# Polyadenylate-binding protein (CNAG_04441) in Cryptococcus neoformans

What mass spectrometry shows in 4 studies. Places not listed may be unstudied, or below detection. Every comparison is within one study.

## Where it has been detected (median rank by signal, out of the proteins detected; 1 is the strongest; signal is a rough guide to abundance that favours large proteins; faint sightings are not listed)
- cultured cells — #80 of 2700 (3 studies, 50 to 180)

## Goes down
- DMEM at 37°C and 5% CO2 vs YPD at 30°C, wild type — Cryptococcus neoformans KN99 cells — 1.9-fold (n=4)

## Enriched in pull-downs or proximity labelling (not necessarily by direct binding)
- Dnj4-HA pull-down vs untagged wild-type control — anti-HA pull-downs from Cryptococcus neoformans var. grubii H99 cells grown in YPD — 3.5-fold (n=2)